ccmE – Cytochrome c-type biogenesis protein CcmE, Pseudomonas aeruginosa

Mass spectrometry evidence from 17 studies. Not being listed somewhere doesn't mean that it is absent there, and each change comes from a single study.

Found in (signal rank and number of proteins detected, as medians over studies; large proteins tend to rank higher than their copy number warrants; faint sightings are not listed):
cultured cells (Pseudomonas aeruginosa with Pseudomonas phage WCHPA-P1) — #680 of 3400 (1 study)
cultured cells — #1100 of 2800 (13 studies, middle half 1000 to 1400)
cultured cells (Pseudomonas aeruginosa with Pseudomonas phage phiKZ) — #1200 of 3000 (2 studies, 1100 to 1200)

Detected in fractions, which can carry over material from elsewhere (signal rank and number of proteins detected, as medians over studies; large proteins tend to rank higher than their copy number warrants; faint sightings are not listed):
cultured cells, membranes — #430 of 3600 (1 study)

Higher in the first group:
carbenicillin (4 h) vs untreated 4 h control — Pseudomonas aeruginosa clinical isolate LESB58 grown in cation-adjusted Mueller-Hinton broth — 2.5-fold (n=4)
oxaborole-resistant mutant 5 vs wild type — Pseudomonas aeruginosa cultured in LB medium to early stationary phase — 1.7-fold (n=4)
oxaborole-resistant mutant 7 vs wild type — Pseudomonas aeruginosa cultured in LB medium to early stationary phase — 1.9-fold (n=4)
oxaborole-resistant mutant 10 vs wild type — Pseudomonas aeruginosa cultured in LB medium to early stationary phase — 1.5-fold (n=4)
oxaborole-resistant mutant 11 vs wild type — Pseudomonas aeruginosa cultured in LB medium to early stationary phase — 2.2-fold (n=4)

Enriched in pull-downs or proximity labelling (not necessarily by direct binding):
heme probe IW02 vs DMSO — probe-labelled, biotin-enriched proteins from Pseudomonas aeruginosa PAO1 cells — 37-fold (n=4)
heme probe IW28 vs DMSO — probe-labelled, biotin-enriched proteins from Pseudomonas aeruginosa PAO1 cells — 63-fold (n=4)